PLEOSDRAFT_1032663 (Amidase domain-containing protein) in Pleurotus ostreatus

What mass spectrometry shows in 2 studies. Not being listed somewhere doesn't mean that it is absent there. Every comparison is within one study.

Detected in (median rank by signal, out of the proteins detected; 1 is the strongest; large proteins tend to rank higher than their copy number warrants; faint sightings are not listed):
* cultured cells | no. 1800 of 3500 (2 studies, 1100 to 2400)

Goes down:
* xylose only vs glucose only as carbon source — Pleurotus ostreatus mycelium grown in submerged culture — 2.2× (n=2)
* 70% glucose/30% xylose vs glucose only as carbon source — Pleurotus ostreatus mycelium grown in submerged culture — 1.7× (n=2)
* 30% glucose/70% xylose vs glucose only as carbon source — Pleurotus ostreatus mycelium grown in submerged culture — 1.8× (n=2)